Phosphoinositide species in Mboat7 knockout versus heterozygous mouse cortex at embryonic day 13.5

Cortices of global Mboat7 knockout embryos and heterozygous littermates were compared at embryonic day 13.5. At this stage, radial glial cells in the knockout detach from the ventricular wall and undergo apoptosis. Mboat7 (LPLAT11) incorporates arachidonic acid into phosphatidylinositol. PI4P (listed as PIP) and PI(4,5)P2 (listed as PIP2) species were measured by supercritical fluid chromatography with tandem mass spectrometry.

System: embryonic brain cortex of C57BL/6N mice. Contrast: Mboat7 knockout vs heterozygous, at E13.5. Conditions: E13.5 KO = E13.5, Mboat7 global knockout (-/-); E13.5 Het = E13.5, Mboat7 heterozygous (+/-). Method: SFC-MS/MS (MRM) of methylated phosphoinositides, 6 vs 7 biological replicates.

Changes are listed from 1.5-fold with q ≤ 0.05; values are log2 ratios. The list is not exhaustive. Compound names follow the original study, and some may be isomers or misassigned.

Of 35 compounds tested, 24 were higher and 7 lower in “E13.5 KO” than in “E13.5 Het”.

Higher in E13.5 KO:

| compound | log2 fold change | same direction in | q |
| --- | --- | --- | --- |
| PIP2 32:1 | +3.6 | 6/6 | 5e-13 |
| PIP 34:2 | +3.3 | 6/6 | 5e-13 |
| PIP 34:1 | +3.1 | 6/6 | 5e-13 |
| PIP2 34:2 | +3.0 | 6/6 | 1e-12 |
| PIP2 34:1 | +3.0 | 6/6 | 3e-12 |
| PIP 34:0 | +3.0 | 6/6 | 5e-13 |
| PIP 40:7 | +2.8 | 6/6 | 4e-12 |
| PIP2 34:0 | +2.8 | 6/6 | 1e-11 |
| PIP2 40:7 | +2.6 | 6/6 | 1e-11 |
| PIP 40:3 | +2.6 | 6/6 | 9e-10 |
| PIP 36:1 | +2.6 | 6/6 | 1e-11 |
| PIP 40:6 | +2.5 | 6/6 | 1e-11 |
| PIP2 36:1 | +2.5 | 6/6 | 1e-11 |
| PIP 36:2 | +2.4 | 6/6 | 1e-11 |
| PIP2 40:6 | +2.3 | 6/6 | 1e-11 |
| PIP2 38:6 | +2.2 | 6/6 | 3e-11 |
| PIP 38:6 | +2.2 | 6/6 | 6e-11 |
| PIP2 36:2 | +2.1 | 6/6 | 9e-11 |
| PIP 40:4 | +2.1 | 6/6 | 3e-10 |
| PIP2 40:4 | +2.0 | 6/6 | 1e-09 |
| PIP 40:5 | +1.9 | 6/6 | 1e-10 |
| PIP2 40:3 | +1.9 | 6/6 | 1e-09 |
| PIP2 40:5 | +1.6 | 6/6 | 2e-09 |
| PIP 36:3 | +0.6 | 6/6 | 8e-05 |

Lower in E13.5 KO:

| molecule | log2 fold change | same direction in | q |
| --- | --- | --- | --- |
| PIP2 38:5 | -1.3 | 6/6 | 5e-08 |
| PIP2 38:4 | -1.3 | 6/6 | 1e-07 |
| PIP2 38:3 | -1.3 | 6/6 | 4e-07 |
| PIP 38:5 | -1.1 | 6/6 | 2e-07 |
| PIP 38:4 | -1.0 | 6/6 | 2e-06 |
| PIP 38:3 | -1.0 | 6/6 | 1e-05 |
| PIP2 38:2 | -0.9 | 6/6 | 3e-05 |

Species with 32:1 and 34:0 to 34:2 chains, and docosahexaenoate-type species, rise many-fold, while the 38:3, 38:4 and 38:5 forms drop. Because 38:4 dominates in controls, the rises in minor species need not offset the loss in total amount.